## LOC103650140 (Dihydrolipoyl dehydrogenase), Zea mays

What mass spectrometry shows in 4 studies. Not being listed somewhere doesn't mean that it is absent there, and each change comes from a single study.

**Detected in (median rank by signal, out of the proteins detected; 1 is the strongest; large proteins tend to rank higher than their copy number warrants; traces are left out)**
* root (Zea mays with Herbaspirillum seropedicae): #160 of 1000 (1 study)
* root: #190 of 1000 (2 studies, 160 to 210)
* leaf: #440 of 1500 (3 studies, 400 to 570)